# PS 18:1_18:2

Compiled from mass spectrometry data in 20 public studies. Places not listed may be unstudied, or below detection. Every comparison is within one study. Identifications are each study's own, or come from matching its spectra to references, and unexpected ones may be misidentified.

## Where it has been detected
* MIA PaCa-2 cells (Homo sapiens)	2 studies
* PANC-1 cells (Homo sapiens)	2 studies
* ear skin (Mus musculus)	2 studies
* liver (Mus musculus)	2 studies
* Abram cells (Canis lupus familiaris)	1 study
* Angus cells (Canis lupus familiaris)	1 study
* Bliley cells (Canis lupus familiaris)	1 study
* C2 cells (Canis lupus familiaris)	1 study
* CML10C2 cells (Canis lupus familiaris)	1 study
* CML6M cells (Canis lupus familiaris)	1 study
* CMT12 cells (Canis lupus familiaris)	1 study
* CMT27 cells (Canis lupus familiaris)	1 study
* CTAC cells (Canis lupus familiaris)	1 study
* Cindy-HSA cells (Canis lupus familiaris)	1 study
* D17 cells (Canis lupus familiaris)	1 study
* DH82 cells (Canis lupus familiaris)	1 study
* Den-HSA cells (Canis lupus familiaris)	1 study
* Gracie cells (Canis lupus familiaris)	1 study
* HMPOS cells (Canis lupus familiaris)	1 study
* Jones cells (Canis lupus familiaris)	1 study
* Kinsey cells (Canis lupus familiaris)	1 study
* McKinley cells (Canis lupus familiaris)	1 study
* Moresco cells (Canis lupus familiaris)	1 study
* Nike cells (Canis lupus familiaris)	1 study
* OS24 cells (Canis lupus familiaris)	1 study
* OSA8 cells (Canis lupus familiaris)	1 study
* PARKS cells (Canis lupus familiaris)	1 study
* SB cells (Canis lupus familiaris)	1 study
* STSA-1 cells (Canis lupus familiaris)	1 study
* Tyler1 cells (Canis lupus familiaris)	1 study
* Tyler2 cells (Canis lupus familiaris)	1 study
* tongue (Homo sapiens)	1 study
* subcutaneous adipose tissue (Homo sapiens)	1 study
* A375 cells (Homo sapiens)	1 study
* A549 cells (Homo sapiens)	1 study
* A549 cells (Homo sapiens with Rickettsia parkeri)	1 study
* blood (Homo sapiens)	1 study
* Hep3B cells (Homo sapiens)	1 study
* RCC4 cells (Homo sapiens)	1 study
* dorsolateral prefrontal cortex (Homo sapiens)	1 study
* white adipose tissue (Homo sapiens)	1 study
* adrenal gland (Mus musculus)	1 study
* brain (Mus musculus)	1 study
* brown adipose tissue (Mus musculus)	1 study
* eye (Mus musculus)	1 study
* kidney (Mus musculus)	1 study
* skeletal muscle (Mus musculus)	1 study
* small intestine (Mus musculus)	1 study
* white adipose tissue (Mus musculus)	1 study
* lung airways (Mus musculus)	1 study
* bone marrow-derived macrophages (Mus musculus)	1 study
* white adipose tissue (Myotis lucifugus)	1 study

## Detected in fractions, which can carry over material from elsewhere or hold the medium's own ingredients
* frontal cortex, extracellular vesicles (Homo sapiens)	1 study

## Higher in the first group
* human A375 melanoma cells; vemurafenib-resistant vs parental: 1.7× (n=4)
* bone marrow-derived macrophages from mice; LPS plus IFNγ vs untreated: 6.5× (n=4)
* brain of 8-10 week old male C57BL/6J mice; Fads2 knockout vs wild type: 2.2× (n=3)
* brown adipose tissue of 8-10 week old male C57BL/6J mice; Fads2 knockout vs wild type: 2.1× (n=3)
* ear skin of 8-10 week old male C57BL/6J mice; Fads2 knockout vs wild type: 1.5× (n=3)
* eye of 8-10 week old male C57BL/6J mice; Fads2 knockout vs wild type: 2.1× (n=3)
* skeletal muscle of 8-10 week old male C57BL/6J mice; Fads2 knockout vs wild type: 1.5× (n=3)

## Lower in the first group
* liver of adult male mice; chronic 10% CCl4 vs olive oil control: 1.8× (n=6)